## AOC3 (Allene-oxide cyclase) in Glycine max

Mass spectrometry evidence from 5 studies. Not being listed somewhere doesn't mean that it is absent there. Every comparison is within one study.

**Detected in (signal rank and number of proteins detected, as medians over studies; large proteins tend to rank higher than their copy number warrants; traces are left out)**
* root; rank 460 of 5500 (1 study)
* radicle; rank 490 of 3100 (1 study)
* leaf; rank 460 of 1900 (3 studies, 350 to 540)

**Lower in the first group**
* Tetranychus urticae infestation (21 days) vs not infested [leaves of soybean plants (Glycine max)]: quantified only in control 21 days (n=3)